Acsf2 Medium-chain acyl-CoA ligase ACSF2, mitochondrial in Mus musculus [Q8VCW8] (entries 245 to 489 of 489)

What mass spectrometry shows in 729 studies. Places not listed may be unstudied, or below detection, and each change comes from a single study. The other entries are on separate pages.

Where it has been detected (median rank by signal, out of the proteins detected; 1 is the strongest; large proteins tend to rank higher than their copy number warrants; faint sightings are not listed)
- neocortex; #2300 of 5100 (1 study)
- C2C12 myotubes; #2000 of 3800 (3 studies, 1200 to 2500)
- cortical neurons (Mus musculus with West Nile virus); #2300 of 4800 (1 study)
- GT1-7 cells; #2000 of 3700 (1 study)
- tail tendon; #1600 of 2300 (1 study)
- spermatocytes; #2900 of 7000 (1 study)
- activated CD4+ T cells; #2400 of 4600 (2 studies, 2300 to 2400)
- retina; #2300 of 4500 (7 studies, 750 to 4300)
- embryonic stem cells; #2600 of 5500 (18 studies, middle half 1200 to 3000)
- cytotoxic T cells; #2800 of 6600 (5 studies, 2400 to 3300)
- oocytes and preimplantation embryos; #1800 of 2600 (1 study)
- neural retina; #2800 of 6200 (2 studies, 2100 to 3500)
- paw skin; #3000 of 6900 (2 studies, 2400 to 3500)
- Paneth cells (Mus musculus with Salmonella enterica); #2400 of 4600 (1 study)
- Paneth cells; #2400 of 4600 (1 study)
- tenocytes; #2800 of 6200 (1 study)
- cortical neurons; #2700 of 5500 (7 studies, 1800 to 5300)
- forebrain excitatory neurons; #2500 of 4700 (1 study)
- neuroblastoma tumor; #3400 of 8200 (2 studies, 2500 to 4200)
- kidney medullary cells; #2400 of 4200 (1 study)
- hippocampal CA pyramidal cell layer; #2300 of 3800 (1 study)
- lung adenocarcinoma cells; #2800 of 5500 (1 study)
- lens; #2100 of 3200 (1 study)
- small cell lung cancer cells; #3000 of 5700 (1 study)
- AML cells; #3000 of 5600 (1 study)
- calvarial osteoblasts; #2900 of 4800 (1 study)
- hippocampal graft (Homo sapiens with Mus musculus); #3800 of 7600 (1 study)
- pancreatic cancer organoids; #3100 of 5100 (1 study)
- T-cell blasts; #2900 of 4100 (1 study)
- hematopoietic progenitor cells; #3600 of 6600 (1 study)
- RAW264.7 cells; #3100 of 4900 (1 study)
- J774A.1 cells; #3500 of 5900 (1 study)
- round spermatids; #3900 of 7000 (1 study)
- quadriceps muscle; #3200 of 4700 (2 studies, 2800 to 3600)
- primary neurons; #5700 of 9200 (1 study)

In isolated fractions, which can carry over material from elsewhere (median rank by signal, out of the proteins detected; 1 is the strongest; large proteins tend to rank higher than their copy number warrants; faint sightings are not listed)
- liver, extracellular matrix; #69 of 2800 (1 study)
- liver, cytoplasm; #130 of 6600 (1 study)
- liver, mitochondria; #110 of 1600 (9 studies, middle half 73 to 160)
- brown adipocytes, mitochondria; #160 of 3200 (1 study)
- primary hepatocytes, insoluble fraction; #160 of 2200 (1 study)
- small intestinal epithelial cells, membranes; #300 of 6400 (1 study)
- liver, nuclear extract; #360 of 6500 (1 study)
- brown adipose tissue, mitochondria; #180 of 1100 (7 studies, 95 to 240)
- liver, membranes; #350 of 3500 (1 study)
- bone marrow, membranes; #550 of 8500 (1 study)
- heart, mitochondria; #240 of 1400 (5 studies, 150 to 380)
- kidney, mitochondria; #330 of 1600 (1 study)
- splenic dendritic cells, intracellular compartment; #320 of 1500 (1 study)
- cerebral cortex, synaptoneurosomes; #660 of 5500 (2 studies, 640 to 670)
- pancreas, soluble fraction; #600 of 4000 (1 study)
- kidney tubular epithelial cells, mitochondria; #380 of 1400 (1 study)
- heart, decellularized extracellular matrix; #520 of 2600 (1 study)
- heart, membranes; #720 of 4900 (1 study)
- hepatic stellate cells, membranes; #650 of 3900 (1 study)
- brain, mitochondria; #530 of 2400 (3 studies, 280 to 640)
- liver, post-nuclear supernatant; #710 of 3800 (1 study)
- urinary bladder, integral membranes; #500 of 1800 (1 study)
- heart left ventricle, soluble fraction; #730 of 3800 (1 study)
- mesothelial cells, membranes; #920 of 6000 (1 study)
- hippocampus, FACS-sorted mossy fiber synaptosomes; #620 of 2400 (1 study)
- hippocampus, synaptosomes; #1000 of 6400 (2 studies, 740 to 1300)
- cerebral cortex, synaptosomes; #1000 of 6400 (2 studies, 700 to 1400)
- synaptosomes; #740 of 3000 (1 study)
- liver, nucleus; #730 of 2800 (1 study)
- embryonic fibroblasts, membranes; #860 of 3700 (1 study)
- primary hepatocytes, culture medium; #780 of 2900 (1 study)
- brain, synaptoneurosomes; #1100 of 4300 (1 study)
- brain microvessels, microvascular fragments; #1700 of 9100 (1 study)
- retina, membranes; #1200 of 4200 (1 study)
- brain endothelial cells, extracellular vesicles; #1500 of 4900 (1 study)
- lung, nuclear extract; #1900 of 7400 (1 study)
- striatum, synaptosomes; #2100 of 7800 (1 study)
- C2C12 cells, cytoplasm; #2000 of 6900 (1 study)
- hippocampus, cytosol; #2200 of 7800 (1 study)

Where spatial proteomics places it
- mitochondrion; cortical neurons, primary neurons, liver, E14TG2a cells

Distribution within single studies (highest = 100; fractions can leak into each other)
- brown adipose tissue mitochondria 100, liver mitochondria 89, heart mitochondria 58, kidney mitochondria 18
- blastocyst 100, morula 13, germinal vesicle oocytes 10
- left ventricle 100, right ventricle 68, right atrium 21, left atrium 19
- liver 100, brain 14, kidney 8
- spleen 100, kidney 73, lung 63, thymus 4
- blastocyst 100, morula 46, 4-cell embryo 37, MII oocytes 35, down to late 2-cell embryo 31
- microglia 100, cultured microglia 51, BV-2 cells 31
- liver 100, brain 19, kidney 15
- liver 100, large intestine 62, lung 21, subcutaneous white adipose tissue 20, down to skeletal muscle 4
- dorsal spinal cord 100, sciatic nerve 38, dorsal root ganglion 34, paw skin 14
- fractions of 4T1 cells: blebbisomes 100, motile vesicles 39, 2800 g pellet 30, large extracellular vesicles 22, down to small extracellular vesicles 4

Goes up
- MYCi361 vs untreated, both activated [primary B cells from mouse lymph nodes]: 1.7x (n=3)
- quizartinib (24 h) vs untreated [mouse Ba/F3 cells expressing FLT3-ITD with the insertion in the juxtamembrane domain]: 1.7x (n=4)
- blastocyst vs full-grown oocyte [blastocysts from C57BL/6J female x PWK/PhJ male mice, cultured in vitro from 8-cell embryos vs full-grown oocytes of C57BL/6J female mice]: 6x (n=2)
- FOXO inhibitor vs none, both with L-carnitine under mTOR inhibitor for 5 days [single pre-implantation mouse embryos]: 1.6x (n=5)
- leukemia with heterozygous mutant IL7R vs control pro/pre-B cells [sorted CD45-intermediate B220-intermediate IgM-negative pro- and pre-B cell precursors from bone marrow of mice]: 2.5x (n=3)
- 4 weeks vs 1 week of age [brain of C57BL/6J mice]: 2x (n=9)
- cold (6 °C) for 7 days vs thermoneutrality (30 °C) [crude mitochondrial fraction from brown adipose tissue of adult mice]: 2.1x (n=3)
- Zbed6 knockout vs wild type [C2C12 mouse myoblast cells]: 2.9x
- CYLD-deficient vs wild-type, day 3 of reprogramming [mouse embryonic fibroblasts and early iPSC colonies during reprogramming with Yamanaka factors]: 2.3x (n=3)
- Lonp1 siRNA knockdown (48 h) vs non-targeting siRNA [immortalized mouse embryonic fibroblasts]: 1.6x (n=3)
- PD0325901 only (CHIR99021 withdrawn) for 3 days vs 2iL [mouse E14Tg2a embryonic stem cells]: 1.6x (n=3)
- 2i + LIF medium vs serum + LIF medium [46C mouse embryonic stem cells]: 2.8x (n=2)
- 50 nM rapamycin (40 h) vs DMSO in Ctu1 knockout cells [mouse EPP2 pancreatic cancer cells with doxycycline-induced Cas9]: 1.5x (n=5)
- muscle-specific Taz knockout vs wild type, both on high-fat control diet [gastrocnemius muscle of adult male mice]: 1.5x (n=5)
- COX10 knockout vs wild type [gastrocnemius muscle of adult male mice]: 5.7x (n=3)
- Ssbp1 knockout vs control [ultrapure mitochondria isolated from hearts of 17-week-old mice]: 2x (n=5)
- heterozygous Chchd10 mutant knock-in vs wild type [heart tissue of mice]: 1.6x (n=4)
- cardiac-specific Cox10 knockout vs wild type [heart of young mice]: 2.9x (n=5)
- Polrmt knockout vs control [Percoll-purified mitochondria from hearts of mice]: 2.5x (n=9)
- Tfam knockout vs control [Percoll-purified mitochondria from hearts of mice]: 2.8x (n=2)
- Mterf4 knockout vs control [Percoll-purified mitochondria from hearts of mice]: 2.3x (n=4)
- Lrpprc knockout vs control [Percoll-purified mitochondria from hearts of mice]: 2.5x (n=3); this study has 2 more such comparisons
- Ant1 knockout vs wild type [hearts of C57BL/6J mice]: 2.6x (n=3)
- cardiomyocyte Rhot1/2 knockout vs control, at 4 weeks of age [left ventricular heart tissue of mice with cardiomyocyte-selective Rhot1/2 deletion or controls]: 1.8x (n=6)
- Keap1 knockdown vs wild type [mitochondria-enriched fractions from early-passage intestinal organoids of C57BL/6 mice]: 3.2x (n=3)
- differentiated enterocyte-like state (Wnt inhibition with IWP-2) vs crypt-like state (Wnt stimulation with CHIR99021) [mini-gut organoids grown from mouse Lgr5+ intestinal stem cells in Matrigel]: 1.7x (n=3)
- differentiated (Wnt inhibition, IWP-2) vs crypt-like (Wnt stimulation, CHIR99021) [mini-gut organoids grown in Matrigel from mouse Lgr5+ intestinal stem cells]: 1.7x (n=3)
- unilateral ureteral obstruction vs sham operation [kidney of adult mice]: 4.2x (n=5)
- 4 weeks vs 1 week of age [kidney of C57BL/6J mice]: 2x (n=10)
- NPLC0393 vs no NPLC0393, both with CCl4 [liver of male C57BL/6 mice]: 1.4x (n=3)
- IMT vs vehicle, both on a high-fat diet [ultrapure mitochondria isolated from liver of adult male C57BL/6N mice on a high-fat diet]: 1.7x (n=3)
- 4 weeks vs 1 week of age [liver of C57BL/6J mice]: 3x (n=10)
- lanifibranor (30 mg/kg, 21 days) vs vehicle [liver of female Lal-/- (lysosomal acid lipase-deficient) mice]: 2.2x (n=4)
- 32 °C vs 37 °C, both in 350 mOsm/l medium [quiescent primary lung fibroblasts from mice, grown to confluence in culture]: 1.3x (n=2)
- Ndufs4 knockout vs non-targeting control [allograft tumors of mouse melanoma cells grown in C57BL/6 mice]: 2x (n=4)
- tirapazamine-resistant subline (kept in 5 µM tirapazamine) vs parental line [mouse MH22a hepatoma cells]: 1.5x (n=3)
- 4F mini-oocytes (day 21) vs in vivo fully grown oocytes [oocyte-like cells (mini-oocytes) induced in culture from mouse embryonic stem cells vs fully grown oocytes collected from ovaries of mice]: 1.6x (n=3)
- beta-cell Vps41 knockout vs floxed control [pancreatic islets of female mice]: 2.5x (n=3)
- 24 h 2D culture of primary hepatocytes vs whole liver [primary hepatocytes isolated from liver of adult male C57BL/6NTac mice and 2D-cultured vs liver of adult male C57BL/6NTac mice]: 3.5x (n=8)
- voluntary wheel running vs sedentary, female mice at ZT16 [quadriceps muscle of young mice]: 1.5x (n=3)
- round spermatids vs late diplotene spermatocytes [sorted male germ cells from mouse testis]: 1.8x (n=3)
- 4 weeks vs 1 week of age [spleen of C57BL/6J mice]: 3.1x (n=10)
- cold (5 °C) vs thermoneutral (30 °C), 3 weeks [subcutaneous white adipose tissue of male C57BL/6J mice]: 4.7x (n=5)
- Pax6+/- mutant vs Pax6+/+ control, basal tears [tears of adult female mice]: 2.1x (n=5)
- Mov10l1 conditional knockout vs littermate control [testes of adult mice]: 1.8x (n=5)
- NHWD870 (4 mg/kg, 3 weeks) vs untreated [testis of six-week-old male C57 mice]: 1.3x (n=3)
- 5% protein vs 20% protein diet, both high-carbohydrate, wild type [white adipose tissue of mice]: 2.6x (n=4)

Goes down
- LPS + IL-4 stimulation vs naive [primary B cells from mouse lymph nodes, activated in culture]: 2.3x (n=3)
- activated vs naive [primary B cells from mouse lymph nodes]: 2.5x (n=3)
- LPS and IL-4 (24 h) vs naive [CD19+ B cells sorted from lymph nodes of adult C57BL/6 mice]: 2x (n=3)
- anti-CD40 + IL-4 (40 h) vs naive [B cells purified from lymph nodes of adult C57BL/6 mice]: 3.9x (n=3)
- anti-IgM (40 h) vs naive [B cells purified from lymph nodes of adult C57BL/6 mice]: 3.7x (n=3)
- anti-IgM + anti-CD40 (40 h) vs naive [B cells purified from lymph nodes of adult C57BL/6 mice]: 5x (n=3)
- anti-IgM + anti-CD40 + IL-4 (40 h) vs naive [B cells purified from lymph nodes of adult C57BL/6 mice]: 6.3x (n=3)
- anti-IgM + IL-4 (40 h) vs naive [B cells purified from lymph nodes of adult C57BL/6 mice]: 5.9x (n=3)
- aged vs postnatal day 25 [brain of mice]: 2x (n=3)
- high-fat diet vs normal chow diet [interscapular brown adipose tissue of mice]: 1.9x (n=4)
- 12 weeks high-fat diet vs chow diet, in wild type [brown adipose tissue of mice]: 1.6x (n=4)
- Acly shRNA knockdown vs control [mouse C3H10T1/2 cells]: 1.7x (n=3)
- FOXK1 overexpression vs empty vector, both activated with CD3/CD28 for 24 h [primary CD4+ T cells from mice transduced with a Foxk1 vector vs primary CD4+ T cells from mice transduced with an empty vector]: 1.6x (n=4)
- FOXK1 overexpression vs empty vector, both activated with CD3/CD28 for 48 h [primary CD4+ T cells from mice transduced with a Foxk1 vector vs primary CD4+ T cells from mice transduced with an empty vector]: 1.5x (n=4)
- CD3/CD28 stimulation for 48 h vs not stimulated, Foxk1 knockout [CD8+ T cells from wild-type mice]: 3.3x (n=4)
- epithelial Dhps deletion vs floxed control, both infected with Citrobacter rodentium [isolated colonic epithelial cells of mice]: 1.8x (n=3)
- wild-type C. rodentium-attached cells (6 dpi) vs uninfected [EpCAM+ colonic epithelial cells sorted from distal colon of C57BL/6 mice]: 2x (n=3)
- CRM12 C. rodentium-attached cells (6 dpi) vs uninfected [EpCAM+ colonic epithelial cells sorted from distal colon of C57BL/6 mice]: 1.6x (n=3)
- ZNG1 mutant vs wild type, both with Beng50 [cultured mouse cells with mutant ZNG1 vs cultured mouse cells with wild-type ZNG1]: 2.4x (n=4)
- Usp30 knockout vs wild type, IL-2 maintained [in vitro activated cytotoxic T lymphocytes from mouse, maintained in IL-2]: 2.9x (n=4)
- Usp30 knockout vs wild type, both restimulated with anti-CD3 for 4.5 h [in vitro activated cytotoxic T lymphocytes from mouse, maintained in IL-2]: 2.5x (n=4)
- Usp30 knockout vs wild type, both restimulated with anti-CD3 for 4.5 h plus cycloheximide [in vitro activated cytotoxic T lymphocytes from mouse, maintained in IL-2]: 3.1x (n=4)
- CLPP siRNA vs control, both treated with 1.5 mM IMT for 48 h [mouse embryonic fibroblasts]: 1.6x (n=4)
- 48 h of epiblast-like cell induction vs untreated [mouse embryonic stem cells (E14TG2a) differentiated towards epiblast-like cells]: 3.5x (n=4)
- 72 h of epiblast-like cell induction vs untreated [mouse embryonic stem cells (E14TG2a) differentiated towards epiblast-like cells]: 5.1x (n=4)
- serum/LIF steady state vs 2iL ground state [mouse E14Tg2a embryonic stem cells]: 7.6x (n=3)
- epiblast-like stem cells (72 h) vs 2iL ground state [mouse E14Tg2a embryonic stem cells]: 6.9x (n=3)
- 2iL to serum/LIF for 3 days vs 2iL [mouse E14Tg2a embryonic stem cells]: 5.6x (n=3)
- 2iL to serum/LIF for 7 days vs 2iL [mouse E14Tg2a embryonic stem cells]: 4.7x (n=3)
- CHIR99021 only (PD0325901 withdrawn) for 1 day vs 2iL [mouse E14Tg2a embryonic stem cells]: 1.7x (n=3)
- NOD vs B6 strain background [mouse embryonic stem cell lines cultured in 2i medium without feeders]: 1.4x (n=9)
- 4 weeks high-fat diet then 4 weeks chow vs 8 weeks regular chow [epididymal visceral white adipose tissue of mice]: 2.3x (n=5)
- 48 h vs 0 h [mouse embryonic stem cell-derived gastruloids]: 2x (n=3)
- 72 h vs 0 h [mouse embryonic stem cell-derived gastruloids]: 2.2x (n=3)
- 96 h vs 0 h [mouse embryonic stem cell-derived gastruloids]: 4.6x (n=3)
- 120 h vs 0 h [mouse embryonic stem cell-derived gastruloids]: 3x (n=3)
- medium from Atg7 knockout adipocytes vs medium from wild type adipocytes, both on high-fat diet [medium conditioned for 24 h by gonadal white adipose tissue adipocytes from high-fat-diet-fed mice]: 1.7x (n=4)
- Rbm20 P635L knock-in vs wild type [NP-40 soluble fraction of left ventricles of 14-17 week old mice]: 1.6x (n=6)
- Rbm20 R636Q knock-in vs wild type [NP-40 soluble fraction of left ventricles of 14-17 week old mice]: 1.7x (n=6)
- Nrf2 knockout vs wild type [hippocampus of mice]: 1.7x (n=6)
- CCDC134 knockout vs control sgRen [Hoxb8-immortalized myeloid progenitors from C57BL/6 mice differentiated into macrophages in culture]: 1.8x (n=4)
- Pam3CSK4 (100 ng/mL, 6 h) vs untreated [immortalized bone-marrow-derived macrophages from mice]: 7.4x (n=3)
- transfected Kdo2-lipid A (1 ng/mL, 24 h) vs untreated [immortalized bone-marrow-derived macrophages from mice]: 6.8x (n=3)
- Pam3CSK4 priming then transfected Kdo2-lipid A vs untreated [immortalized bone-marrow-derived macrophages from mice]: 3.6x (n=3)
- Pam3CSK4 priming then transfected lipid IVa vs untreated [immortalized bone-marrow-derived macrophages from mice]: 7.9x (n=3)
- LPS (6 h) vs untreated [immortalized mouse macrophages (wild type)]: 2.2x (n=3)
- LPS (24 h) vs untreated [immortalized mouse macrophages (wild type)]: 2.3x (n=3)
- LPS (6 h) vs untreated, in MARCKS knockout cells [immortalized mouse macrophages with CRISPR MARCKS knockout]: 1.9x (n=3)
- LPS (24 h) vs untreated, in MARCKS knockout cells [immortalized mouse macrophages with CRISPR MARCKS knockout]: 2.3x (n=3)
- high-fat diet-induced obesity vs chow-fed control [inguinal white adipose tissue of adult male C57BL/6J mice]: 1.9x (n=5)
- wild-type Citrobacter rodentium infection vs uninfected [intestinal epithelial cells isolated from the colon of mice]: 1.4x (n=2)
- Slc33a1 knockout with empty vector vs Slc33a1 cDNA add-back [Slc33a1 knockout KPK mouse lung cancer cells]: 1.3x (n=3)
- postnatal day 1 vs embryonic day 15.5, wild type [whole lenses of postnatal day 1 C57BL/6J mice vs whole lenses of embryonic day 15.5 C57BL/6J mice]: 1.3x (n=3)
- Apc/Smad4 intestinal cancer cachexia vs wild-type littermates, females [liver of C57BL/6N-background mice]: 1.5x (n=2)
- Apc/Smad4 intestinal cancer cachexia vs wild-type littermates, males [liver of C57BL/6N-background mice]: 1.6x (n=2)
- SEKI melanoma xenograft cachexia vs tumour-free controls, females [liver of BALB/c nude mice]: 1.4x (n=2)
- SEKI melanoma xenograft cachexia vs tumour-free controls, males [liver of BALB/c nude mice]: 1.3x (n=2)
- CCl4 vs olive oil control [liver of male C57BL/6 mice]: 1.5x (n=3)
- MYC-driven hepatocellular carcinoma (MYC on) vs normal liver (MYC off) [liver of LAP-tTA/tetO-MYC mice]: 3.3x (n=9)
- NRF1 knockout vs control [liver of adult C57BL/6 mice]: 1.7x (n=12)
- hepatocyte Tsc1 knockout vs wild type [livers of adult female mice after 24 h fasting]: 1.3x (n=4)
- hepatocyte Tsc1 knockout with RagA GTP vs wild type [livers of adult female mice after 24 h fasting]: 1.3x (n=4)
- advanced NASH (fibrotic) vs normal [liver of mice]: 1.6x (n=8)
- IL-4 vs untreated [cultured primary mouse mast cells]: 1.6x (n=4)
- IgE and IL-4 vs untreated [cultured primary mouse mast cells]: 1.8x (n=4)
- IgE, IL-4 and IL-33 vs untreated [cultured primary mouse mast cells]: 1.7x (n=4)
- low arginine vs normal arginine medium, both with DMSO [mouse MBEC4 brain microvascular endothelial cells]: 2.3x (n=3)
- low arginine vs normal arginine medium, both with GCN2iB [mouse MBEC4 brain microvascular endothelial cells]: 2.3x (n=3)
- monocytic MDSC vs TAM [purified monocytic myeloid-derived suppressor cells differentiated ex vivo from bone marrow of C57BL/6 mice vs ex vivo differentiated bone marrow-derived myeloid cells of C57BL/6 mice cultured in B16F0-MCSF conditioned medium]: 6.2x (n=3)
- 24 h activation with anti-CD3/CD28 vs resting, young mice [naive CD4+ T cells purified from spleens of mice]: 2.6x (n=3)
- E15.5 vs E14 [neocortex lysate of CD-1 mice]: 1.6x (n=3)
- ERK inhibitor (24 h) vs DMSO [primary myoblasts isolated from mouse gastrocnemius muscle and expanded in culture]: 1.6x (n=3)
- treated vs untreated [proximal colon of mice]: 1.5x (n=8)
- heat stress vs control [mouse RAW264.7 macrophage cells]: 2.9x (n=3)
- imiquimod with vehicle gel vs vehicle gel only [back skin of adult mice]: 2x (n=6)

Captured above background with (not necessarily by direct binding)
- Twinkle-K320E-APEX2 vs empty vector [APEX2 proximity-labelling streptavidin pull-downs from mouse C2C12 myoblasts]: quantified only in K320E-APEX2 (n=3)
- BMAL1 pull-down vs IgG, nucleoplasmic fraction at ZT8 [pull-downs from nucleoplasmic fractions of livers of wild-type mice vs pull-downs from pooled nucleoplasmic and nucleolar fractions of livers of wild-type mice]: 2.2x (n=4)
- CLOCK pull-down vs IgG control, ZT7 [chromatin immunoprecipitates from formaldehyde-crosslinked lung of C57BL/6N mice]: quantified only in CLOCK ZT7 (n=3)
- SSBP1 antibody vs PABPC1 antibody [antibody-guided proximity-labeling pull-downs from mouse RAW264.7 macrophage cells]: 4x (n=3)

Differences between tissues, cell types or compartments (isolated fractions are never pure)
- brain capillary fraction vs whole brain lysate [Mus musculus]: 2x higher (n=4)
- isolated brain endothelial cells vs full brain tissue [Mus musculus]: 2x higher (n=4)
- cerebellum vs frontal cortex [Mus musculus]: 1.5x higher (n=8)
- GFP-positive interneurons vs GFP-negative cells, both from sham mice [Mus musculus]: 4.2x lower (n=6)
- GFP-positive interneurons vs GFP-negative cells, both sham [Mus musculus]: 5.6x lower (n=6)
- cTECs vs mTECs [Mus musculus]: 2.2x lower (n=3)
- dentate gyrus granule cells vs CA pyramidal cells [Mus musculus]: 1.8x higher (n=2)
- distal vs proximal colon epithelium [Mus musculus]: 3.3x lower (n=4)
- dorsal spinal cord vs dorsal root ganglia [Mus musculus]: 3x higher (n=6)
- BFP-positive vs reporter-negative cells [FACS-sorted cells from mouse embryonic stem cell-derived gastruloids]: 2x higher (n=3)
- RFP-positive vs reporter-negative cells [FACS-sorted cells from mouse embryonic stem cell-derived gastruloids]: 1.5x higher (n=3)
- heart vs brown adipose tissue [Mus musculus mitochondria]: 1.6x lower (n=5)
- kidney vs liver [Mus musculus mitochondria]: 4.7x lower (n=5)
- kidney vs brain [Mus musculus]: 1.7x lower (n=2)
- kidney vs brain [Mus musculus]: 1.3x lower (n=2)
- kidney vs liver, ZT4 [Mus musculus nuclear extract]: 14x lower (n=3)
- kidney vs liver, ZT7 [Mus musculus nuclear extract]: 14x lower (n=3)
- kidney vs liver, ZT10 [Mus musculus nuclear extract]: 5.3x lower (n=3)
- left atrium vs left ventricle [heart tissue of mice]: 5.2x lower (n=3)
- liver vs heart [Mus musculus mitochondria]: 1.5x higher (n=5)
- liver vs kidney [Mus musculus]: 1.9x higher (n=4)
- liver vs brain [Mus musculus]: 7.3x higher (n=2)
- liver vs brain [Mus musculus]: 5.2x higher (n=2)
- lung vs liver, ZT7 [Mus musculus nuclear extract]: 5.1x lower (n=3)
- lung vs liver, ZT10 [Mus musculus nuclear extract]: 10x lower (n=3)
- sorted mast cells vs total peritoneal exudate cells [Mus musculus]: 1.8x lower (n=6)
- pDC vs cDC1 [Mus musculus]: 1.6x higher (n=4)
- podocytes vs endothelial cells [Mus musculus]: 1.7x lower (n=5)
- preCFU-E vs preMegE, both wild type [Mus musculus]: 1.9x lower (n=3)
- right atrium vs right ventricle [heart tissue of mice]: 3.2x lower (n=3)
- epithelial cell-enriched fraction vs whole jejunum tissue [Mus musculus]: 1.8x higher (n=9)
- exosomes vs parental cell lysate [Mus musculus T-cell blasts]: quantified only in CD8 T cells (n=3)
- thymus vs spleen [Mus musculus]: 25x lower (n=3)